Protein composition of SPACE-purified chromatin from mouse embryonic stem cells in serum + LIF [1-376 of 1880]

Mouse embryonic stem cells of the 46C line were grown in conventional serum plus LIF, a condition in which the cells are pluripotent but heterogeneous and partly primed toward differentiation. Chromatin was isolated by SPACE: formaldehyde crosslinking, capture of DNA and attached proteins on silica magnetic beads, RNase A treatment and a second capture. The proteins on the purified chromatin were then identified and quantified by mass spectrometry.

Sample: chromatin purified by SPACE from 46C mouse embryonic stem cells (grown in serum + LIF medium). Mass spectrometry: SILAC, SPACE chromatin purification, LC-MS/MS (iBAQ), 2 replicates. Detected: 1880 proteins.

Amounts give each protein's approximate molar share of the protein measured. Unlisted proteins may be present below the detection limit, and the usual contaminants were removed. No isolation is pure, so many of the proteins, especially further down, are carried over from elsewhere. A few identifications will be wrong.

• H4c1: 330000 ppm, known location: nucleus and chromosome
• H3-3a/H3c2/H3c1/…: 110000 ppm, known location: nucleus and chromosome
• Hist1h2ap/Hist1h2ao/Hist1h2an/…: 60000 ppm, known location: nucleus and chromosome
• Ncl: 31000 ppm, known location: nucleus and nucleolus
• Srsf2: 16000 ppm, known location: nucleus and nucleoplasm
• Npm1: 15000 ppm, known location: nucleus and nucleolus
• Hnrnpu: 13000 ppm, known location: nucleus and chromosome
• Rps27a/Uba52/Ubb/…: 12000 ppm, known location: cytoplasm and nucleus
• Hnrnpa2b1: 12000 ppm, known location: nucleus and nucleoplasm
• Anp32b: 11000 ppm, known location: nucleus
• Hnrnpa1: 10000 ppm, known location: nucleus and cytoplasm
• Hnrnpl: 8200 ppm, known location: nucleus and nucleoplasm
• Hnrnpab: 8000 ppm, known location: nucleus and cytoplasm
• Hnrnpf: 8000 ppm, known location: nucleus and nucleoplasm
• H2az2/H2az1: 7900 ppm, known location: nucleus and chromosome
• H1-5: 7700 ppm, known location: nucleus and chromosome
• Ddx5: 7400 ppm, known location: nucleus and nucleolus
• Hmgb2: 7100 ppm, known location: nucleus and chromosome
• Hmgb1: 6800 ppm, known location: nucleus and cytoplasm
• Srsf1: 6500 ppm, known location: cytoplasm and nucleus
• H1-1: 6500 ppm, known location: nucleus and chromosome
• Srsf5: 6400 ppm, known location: nucleus
• Srsf7: 6000 ppm, known location: nucleus and cytoplasm
• Trim28: 5400 ppm, known location: nucleus
• Hnrnpd: 5300 ppm, known location: nucleus and cytoplasm
• U2af2: 4900 ppm, known location: nucleus
• Hdgf: 4600 ppm, known location: nucleus and cytoplasm
• Fus: 4500 ppm, known location: nucleus
• Hnrnpm: 4000 ppm, known location: nucleus
• Tardbp: 3600 ppm, known location: nucleus and cytoplasm
• Erh: 3500 ppm, known location: nucleus
• Psip1: 3400 ppm, known location: nucleus
• Sfpq: 3200 ppm, known location: nucleus and cytoplasm
• Srsf3: 3100 ppm, known location: nucleus and cytoplasm
• Matr3: 2900 ppm, known location: nucleus
• Nono: 2800 ppm, known location: nucleus and nucleolus
• H1-4: 2800 ppm, known location: nucleus and chromosome
• Rpl4: 2600 ppm, known location: cytoplasm
• Khsrp: 2600 ppm, known location: nucleus and cytoplasm
• H1-2: 2500 ppm, known location: nucleus and chromosome
• Rbm39: 2500 ppm, known location: nucleus
• Rcc2: 2300 ppm, known location: nucleus and nucleolus
• Ewsr1: 2300 ppm, known location: nucleus and cytoplasm
• Hnrnpa0: 2100 ppm, known location: nucleus
• Pcbp1: 2000 ppm, known location: nucleus and cytoplasm
• Hmgn2: 2000 ppm, known location: nucleus and cytoplasm
• Fubp1: 1900 ppm, known location: nucleus
• Cse1l: 1900 ppm, known location: cytoplasm and nucleus
• Ptbp1: 1900 ppm, known location: nucleus
• Hmga1: 1900 ppm, known location: nucleus and chromosome
• Rbmxl1/Rbmx: 1900 ppm, known location: nucleus
• Anp32a: 1800 ppm, known location: nucleus and cytoplasm
• Ssb: 1800 ppm, known location: nucleus
• Snrnp70: 1800 ppm, known location: nucleus and nucleoplasm
• Rbm14: 1600 ppm, known location: nucleus and nucleolus
• U2af1: 1600 ppm, known location: nucleus
• Tra2b: 1600 ppm, known location: nucleus
• Srsf6: 1600 ppm, known location: nucleus
• Dek: 1600 ppm, known location: nucleus
• Hnrnpdl: 1500 ppm, known location: nucleus and cytoplasm
• Alyref/Alyref2: 1500 ppm, known location: nucleus and cytoplasm
• Elavl1: 1500 ppm, known location: cytoplasm and nucleus
• Sub1: 1400 ppm, known location: nucleus
• Rps14: 1400 ppm, known location: cytoplasm and nucleus
• Raly: 1300 ppm, known location: nucleus
• Ddx21: 1300 ppm, known location: nucleus and nucleolus
• Rsl1d1: 1300 ppm, known location: nucleus and nucleolus
• Mybbp1a: 1300 ppm, known location: nucleus and nucleolus
• Snrpd2: 1200 ppm, known location: cytoplasm and cytosol
• Hnrnph1: 1200 ppm, known location: nucleus and nucleoplasm
• Eif5a/Eif5a2: 1200 ppm, known location: cytoplasm and nucleus
• Parp1: 1200 ppm, known location: chromosome and nucleus
• Dazap1: 1200 ppm, known location: cytoplasm and nucleus
• Ddx17: 1200 ppm, known location: nucleus and nucleolus
• Luc7l3: 1200 ppm, known location: nucleus
• Eef1a1: 1200 ppm, known location: cytoplasm and nucleus
• Pgk1: 1100 ppm, known location: cytoplasm and cytosol
• Hspa8: 1100 ppm, known location: cytoplasm and melanosome
• Top2a: 1100 ppm, known location: cytoplasm and nucleus
• Srrm2: 1100 ppm, known location: nucleus
• Bclaf1: 1100 ppm, known location: cytoplasm and nucleus
• Coq6: 1100 ppm, known location: mitochondrion and Golgi
• Eif4a3: 1000 ppm, known location: nucleus and cytoplasm
• H1-3: 1000 ppm, known location: nucleus and chromosome
• Safb: 990 ppm, known location: nucleus
• Rnps1: 960 ppm, known location: nucleus and cytoplasm
• Rbm3: 960 ppm, known location: nucleus and cytoplasm
• Dnmt1: 950 ppm, known location: nucleus and cytoplasm
• Ran/Rasl2-9: 940 ppm, known location: nucleus and cytoplasm
• Rps25: 940 ppm, known location: cytoplasm
• Ilf3: 920 ppm, known location: nucleus and nucleolus
• H1-0: 910 ppm, known location: nucleus and chromosome
• Ssrp1: 890 ppm, known location: nucleus and chromosome
• Rrp1: 880 ppm, known location: nucleus and nucleolus
• Lmnb1: 880 ppm, known location: nucleus
• Srsf10: 870 ppm, known location: nucleus
• Cbx5: 870 ppm, known location: nucleus and chromosome
• Sf1: 870 ppm, known location: nucleus
• Rpl7a: 860 ppm, known location: cytoplasm
• Luc7l: 850 ppm
• Lyar: 850 ppm, known location: nucleus and nucleolus
• Smarca5: 840 ppm, known location: nucleus and chromosome
• Anp32e: 830 ppm, known location: cytoplasm and nucleus
• Prpf8: 810 ppm, known location: nucleus
• Rcc1: 810 ppm, known location: nucleus and chromosome
• Sf3b1: 780 ppm, known location: nucleus
• Nop16: 780 ppm, known location: nucleus and nucleolus
• Eno1: 770 ppm, known location: cytoplasm and cell membrane
• Top1: 760 ppm, known location: nucleus and nucleolus
• Thrap3: 760 ppm, known location: nucleus and nucleoplasm
• Smndc1: 750 ppm, known location: nucleus and cajal body
• Macroh2a1: 750 ppm, known location: nucleus and chromosome
• Snrnp200: 720 ppm, known location: nucleus
• Hnrnpul2: 720 ppm, known location: nucleus
• Set: 720 ppm, known location: cytoplasm and cytosol
• Sumo1: 720 ppm, known location: nucleus and cytoplasm
• Akap8: 710 ppm, known location: nucleus and nucleolus
• Cfl1: 710 ppm, known location: nucleus and cytoplasm
• Mcm4: 690 ppm, known location: nucleus and chromosome
• Rbm8a: 690 ppm, known location: nucleus and cytoplasm
• Rpl18: 670 ppm, known location: cytoplasm and cytosol
• Srrt: 660 ppm, known location: nucleus and nucleoplasm
• Syncrip: 660 ppm, known location: nucleus and nucleoplasm
• Snw1: 660 ppm, known location: nucleus
• Rbm25: 660 ppm, known location: nucleus and cytoplasm
• Ddx46: 650 ppm, known location: nucleus and cajal body
• Numa1: 650 ppm, known location: nucleus and nucleoplasm
• Rpl7: 650 ppm, known location: cytoplasm
• Apex1: 650 ppm, known location: nucleus and nucleolus
• Rpl6: 640 ppm, known location: cytoplasm and cytosol
• Srsf9: 640 ppm, known location: nucleus
• Rps6: 640 ppm, known location: cytoplasm and nucleus
• Rpl13: 630 ppm, known location: cytoplasm
• Prpf40a: 630 ppm, known location: nucleus
• Nop2: 630 ppm, known location: nucleus and nucleolus
• Snu13: 630 ppm, known location: nucleus and nucleolus
• Mcm5: 620 ppm, known location: nucleus and chromosome
• Pnn: 620 ppm, known location: nucleus and cell junction
• Rpl27: 620 ppm, known location: cytoplasm and cytosol
• Luc7l2: 620 ppm, known location: nucleus and nucleoplasm
• Cpsf6: 620 ppm, known location: nucleus and nucleoplasm
• Ilf2: 600 ppm, known location: nucleus and nucleolus
• Sarnp: 590 ppm, known location: nucleus
• Tra2a: 590 ppm, known location: nucleus
• Nop58: 590 ppm, known location: nucleus and nucleolus
• Dhx15: 570 ppm, known location: nucleus and nucleolus
• Cdca8: 560 ppm, known location: nucleus and nucleolus
• Nop56: 560 ppm, known location: nucleus and nucleolus
• Rps11: 560 ppm, known location: cytoplasm and nucleus
• Nxf1: 550 ppm, known location: nucleus and nucleoplasm
• Nucks1: 550 ppm, known location: nucleus and chromosome
• Khdrbs1: 550 ppm, known location: nucleus and cytoplasm
• Rpl17: 540 ppm, known location: cytoplasm
• Cbx3: 540 ppm, known location: nucleus
• Supt16h: 530 ppm, known location: nucleus and chromosome
• Pfn1: 530 ppm, known location: cytoplasm and cytoskeleton
• Cherp: 520 ppm, known location: cytoplasm and perinuclear region
• Pdap1: 520 ppm
• Prdx1: 520 ppm, known location: cytoplasm
• Rpl14: 510 ppm, known location: cytoplasm
• Snrpd3: 500 ppm, known location: cytoplasm and cytosol
• Cfdp1: 500 ppm, known location: chromosome and centromere
• Sap18: 500 ppm, known location: nucleus and cytoplasm
• Pcna: 500 ppm, known location: nucleus
• Hnrnpa3: 490 ppm, known location: nucleus
• Cdc5l: 490 ppm, known location: nucleus and cytoplasm
• Rpl31: 490 ppm, known location: cytoplasm
• Tcof1: 490 ppm, known location: nucleus and nucleolus
• Rps8: 490 ppm, known location: cytoplasm and membrane
• Cdk11b: 490 ppm
• Eif4a1: 480 ppm, known location: cytoplasm and perinuclear region
• Fbl: 480 ppm, known location: nucleus and nucleolus
• Rsrc2: 480 ppm
• Celf1: 480 ppm, known location: nucleus and cytoplasm
• Rps3a: 480 ppm, known location: cytoplasm and nucleus
• Rpl12: 470 ppm, known location: cytoplasm
• Rpl23a: 470 ppm, known location: cytoplasm and nucleus
• Mcm3: 470 ppm, known location: nucleus and chromosome
• Nolc1: 460 ppm, known location: nucleus and nucleolus
• Smap: 460 ppm
• Rpl27a: 450 ppm, known location: cytoplasm
• Ptma: 440 ppm, known location: nucleus
• Mki67: 440 ppm, known location: chromosome and nucleus
• Rpl22: 440 ppm, known location: cytoplasm
• Rpl19: 440 ppm, known location: cytoplasm
• Son: 430 ppm, known location: nucleus
• Dnmt3l: 430 ppm, known location: nucleus
• Sf3a3: 430 ppm, known location: nucleus
• Sart1: 430 ppm, known location: nucleus
• Pabpn1: 420 ppm, known location: cytoplasm and nucleus
• Rpl35: 420 ppm, known location: cytoplasm
• Paf1: 420 ppm, known location: nucleus
• Hnrnph2: 420 ppm, known location: nucleus and nucleoplasm
• Rif1: 410 ppm, known location: nucleus and chromosome
• Zfr: 410 ppm, known location: nucleus and cytoplasm
• Msh6: 410 ppm, known location: nucleus and chromosome
• Incenp: 410 ppm, known location: chromosome and centromere
• Snrpa1: 410 ppm, known location: nucleus
• Baz1b: 410 ppm, known location: nucleus
• Nsun2: 400 ppm, known location: nucleus and nucleolus
• Chtop: 400 ppm, known location: nucleus and nucleolus
• Ppig: 400 ppm, known location: nucleus
• Ebna1bp2: 400 ppm, known location: nucleus and nucleolus
• Tpr: 400 ppm, known location: nucleus and nuclear pore complex
• Ddx39b: 400 ppm, known location: nucleus and cytoplasm
• Leo1: 390 ppm, known location: nucleus
• Prpf38a: 390 ppm, known location: nucleus
• Ik: 390 ppm, known location: nucleus and nucleoplasm
• Prpf38b: 390 ppm, known location: nucleus
• Glyr1: 390 ppm, known location: nucleus and chromosome
• Rpl30: 390 ppm, known location: cytoplasm
• Rpl23: 380 ppm, known location: cytoplasm
• Ctcf: 380 ppm, known location: nucleus and nucleoplasm
• Hells: 380 ppm, known location: nucleus
• Chd4: 380 ppm, known location: nucleus and cytoplasm
• Api5: 370 ppm, known location: nucleus and cytoplasm
• Rpl8: 370 ppm, known location: cytoplasm
• Ddx39a: 370 ppm, known location: nucleus and cytoplasm
• Hnrnpll: 360 ppm
• Mfap1b/Mfap1a: 360 ppm, known location: nucleus
• Esrrb: 350 ppm, known location: nucleus and cytoplasm
• Nhp2: 350 ppm, known location: nucleus and nucleolus
• Eftud2: 350 ppm, known location: nucleus
• Supt5h: 350 ppm, known location: nucleus
• Rps23: 350 ppm, known location: cytoplasm and cytosol
• Lbr: 350 ppm, known location: nucleus and cytoplasm
• Znf638: 350 ppm, known location: nucleus
• Sltm: 350 ppm, known location: nucleus
• Dppa2: 350 ppm, known location: nucleus
• Puf60: 340 ppm, known location: nucleus
• Rps19bp1: 340 ppm, known location: nucleus and nucleolus
• Tpx2: 340 ppm, known location: nucleus and cytoplasm
• Ctbp2: 340 ppm, known location: nucleus and synapse
• Rbm17: 330 ppm, known location: nucleus
• Jarid2: 330 ppm, known location: nucleus
• Rbpj: 330 ppm, known location: nucleus and cytoplasm
• Polr2b: 330 ppm, known location: nucleus
• Utf1: 330 ppm, known location: nucleus
• Cbx1: 320 ppm, known location: nucleus
• Rrp15: 320 ppm
• Tcerg1: 320 ppm, known location: nucleus
• Rpa1: 320 ppm, known location: nucleus and pml body
• Vrk1: 320 ppm, known location: nucleus and cytoplasm
• Nifk: 310 ppm, known location: nucleus and nucleolus
• Nol7: 310 ppm, known location: nucleus and nucleolus
• Magohb/Magoh: 310 ppm, known location: nucleus
• Smu1: 310 ppm, known location: cytoplasm and nucleus
• Prmt1: 300 ppm, known location: nucleus and nucleoplasm
• Rpl3: 300 ppm, known location: nucleus and nucleolus
• Dnmt3b: 300 ppm, known location: nucleus
• Supt6h: 300 ppm, known location: nucleus
• Dnajc8: 300 ppm, known location: nucleus
• Rrs1: 290 ppm, known location: nucleus and nucleolus
• Ccdc86: 290 ppm, known location: nucleus and chromosome
• Uhrf1: 290 ppm, known location: nucleus
• Nap1l1: 290 ppm, known location: nucleus and cytoplasm
• Rpl32: 290 ppm, known location: cytoplasm
• Ddx18: 290 ppm, known location: nucleus and nucleolus
• Iws1: 290 ppm, known location: nucleus
• Rpl5: 290 ppm, known location: cytoplasm and nucleus
• Sumo3: 280 ppm, known location: cytoplasm and nucleus
• Eed: 280 ppm, known location: nucleus and chromosome
• Trip12: 270 ppm, known location: nucleus and nucleoplasm
• Nrf1: 270 ppm, known location: nucleus
• Prpf3: 270 ppm, known location: nucleus
• Hsp90ab1: 270 ppm, known location: cytoplasm and melanosome
• Gnl3: 270 ppm, known location: nucleus and nucleolus
• Rpl24: 270 ppm, known location: cytoplasm
• Zranb2: 270 ppm, known location: nucleus
• Sall4: 270 ppm, known location: cytoplasm and nucleus
• Cwc15: 270 ppm, known location: nucleus
• Srek1: 270 ppm, known location: nucleus
• Macroh2a2: 270 ppm, known location: nucleus and chromosome
• Arglu1: 260 ppm, known location: nucleus and chromosome
• Cenpv: 260 ppm, known location: chromosome and centromere
• Phf5a: 260 ppm, known location: nucleus
• Qki: 260 ppm, known location: cytoplasm and nucleus
• Eif2s2: 260 ppm, known location: cytoplasm and cytosol
• Snrpd1: 260 ppm, known location: cytoplasm and cytosol
• Rpl13a: 260 ppm, known location: cytoplasm
• L1td1: 250 ppm
• Smc3: 250 ppm, known location: nucleus and chromosome
• Polr2a: 250 ppm, known location: nucleus and cytoplasm
• Gtpbp4: 250 ppm, known location: nucleus and nucleolus
• Zc3h11a: 250 ppm, known location: nucleus
• Gtf2f1: 250 ppm, known location: nucleus
• Rps15a: 250 ppm, known location: cytoplasm and nucleus
• Q9D937, Uncharacterized protein C11orf98 homolog: 250 ppm
• Pspc1: 240 ppm, known location: nucleus and nucleolus
• Tet1: 240 ppm, known location: nucleus and chromosome
• Tkt: 240 ppm
• Mphosph10: 240 ppm, known location: nucleus and nucleolus
• Mcm2: 240 ppm, known location: nucleus and chromosome
• Prpf19: 240 ppm, known location: nucleus and nucleoplasm
• Orc1: 240 ppm, known location: nucleus
• Hnrnpul1: 240 ppm, known location: nucleus
• Srrm1: 240 ppm, known location: nucleus
• Poldip3: 240 ppm, known location: nucleus and cytoplasm
• Rpl10a: 240 ppm, known location: cytoplasm
• Mcm7: 240 ppm, known location: nucleus and chromosome
• Tcea1: 230 ppm, known location: nucleus
• Hsp90aa1: 230 ppm, known location: nucleus and cytoplasm
• Raver1: 230 ppm, known location: nucleus and cytoplasm
• Lasp1: 230 ppm, known location: cytoplasm and cell cortex
• Wdr5: 230 ppm, known location: nucleus
• Hdgfl2: 230 ppm, known location: cytoplasm and nucleus
• Baz2a: 230 ppm, known location: nucleus and nucleolus
• Sf3a1: 220 ppm, known location: nucleus
• Eif4h: 220 ppm, known location: cytoplasm and perinuclear region
• Ruvbl1: 220 ppm, known location: nucleus and nucleoplasm
• Sf3b3: 220 ppm, known location: nucleus
• Ywhae: 220 ppm, known location: nucleus and cytoplasm
• Rps4x: 220 ppm, known location: cytoplasm and nucleus
• Nfatc2ip: 220 ppm, known location: nucleus and cytoplasm
• Xrn2: 220 ppm, known location: nucleus and nucleolus
• Hmgn5: 220 ppm, known location: nucleus
• Xpo1: 220 ppm, known location: cytoplasm and nucleus
• Dnttip2: 210 ppm, known location: nucleus and nucleolus
• Lin28a: 210 ppm, known location: cytoplasm and rough endoplasmic reticulum
• Rps28: 210 ppm, known location: cytoplasm and cytosol
• Rps17: 210 ppm, known location: cytoplasm and nucleus
• Ftsj3: 210 ppm, known location: nucleus and nucleolus
• Ube2i: 210 ppm, known location: nucleus and cytoplasm
• Prdx6: 210 ppm, known location: cytoplasm and lysosome
• Ahctf1: 210 ppm, known location: chromosome and centromere
• Rbm27: 200 ppm, known location: cytoplasm and nucleus
• Fkbp1a: 200 ppm, known location: cytoplasm and cytosol
• Snrnp27: 200 ppm, known location: nucleus
• Rps9: 200 ppm, known location: cytoplasm and nucleus
• Morf4l1: 200 ppm, known location: nucleus
• Ncbp1: 200 ppm, known location: nucleus and cytoplasm
• Dhx8: 200 ppm, known location: nucleus
• Banf1: 190 ppm, known location: nucleus and chromosome
• Brd2: 190 ppm, known location: nucleus and chromosome
• Smc1a: 190 ppm, known location: nucleus and chromosome
• Mdc1: 190 ppm, known location: nucleus and chromosome
• Snrpb/Snrpn: 190 ppm, known location: cytoplasm and cytosol
• Rpl38: 190 ppm, known location: cytoplasm
• Txn: 190 ppm, known location: nucleus and cytoplasm
• Kif22: 190 ppm, known location: nucleus and cytoplasm
• H1-6: 190 ppm, known location: nucleus and chromosome
• Pes1: 190 ppm, known location: nucleus and nucleolus
• Rbm26: 190 ppm
• Rbm10: 180 ppm, known location: nucleus
• Prpf6: 180 ppm, known location: nucleus and nucleoplasm
• Pou5f1: 180 ppm, known location: cytoplasm and nucleus
• Ddx42: 180 ppm, known location: cytoplasm and nucleus
• Rpl15: 180 ppm, known location: cytoplasm
• Mt2: 180 ppm
• Msh2: 180 ppm, known location: nucleus and chromosome
• Pdcd11: 180 ppm, known location: nucleus and nucleolus
• Tmpo: 180 ppm, known location: nucleus and chromosome
• Rbm15: 180 ppm, known location: nucleus and nucleoplasm
• Zmat2: 180 ppm, known location: nucleus
• Rad21: 170 ppm, known location: nucleus and chromosome
• Pqbp1: 170 ppm, known location: nucleus and cytoplasmic granule
• Safb2: 170 ppm, known location: cytoplasm and nucleus
• Prp4k: 170 ppm, known location: nucleus and chromosome
• Rbpms2: 170 ppm, known location: cytoplasm and nucleus
• Ywhaz: 170 ppm, known location: cytoplasm and melanosome
• Pds5a: 170 ppm, known location: nucleus
• Dimt1: 170 ppm, known location: nucleus and nucleoplasm
• Eef2: 170 ppm, known location: cytoplasm and nucleus
• Rps16: 170 ppm, known location: cytoplasm and nucleus
• Pum3: 170 ppm, known location: nucleus and nucleolus
• Pa2g4: 160 ppm, known location: cytoplasm and nucleus
• Ncoa5: 160 ppm, known location: nucleus
• Hp1bp3: 160 ppm, known location: nucleus and chromosome
• Snrnp40: 160 ppm, known location: nucleus
• Srsf4: 160 ppm, known location: nucleus
• Smarcc1: 160 ppm, known location: nucleus and cytoplasm
• Tma16: 160 ppm, known location: nucleus
• Ccar1: 160 ppm, known location: cytoplasm and perinuclear region
• Nusap1: 160 ppm, known location: cytoplasm and nucleus
• Rnmt: 160 ppm, known location: nucleus
• Cpsf7: 160 ppm, known location: nucleus and cytoplasm

Core histones dominate, followed by nucleolin, nucleophosmin and many hnRNP and SR splicing proteins, in line with RNA-binding proteins being a large part of the chromatin-associated proteome. Abundant cytoplasmic proteins such as Gapdh and Ppia are also detected, since no non-crosslinked background is subtracted in this sample.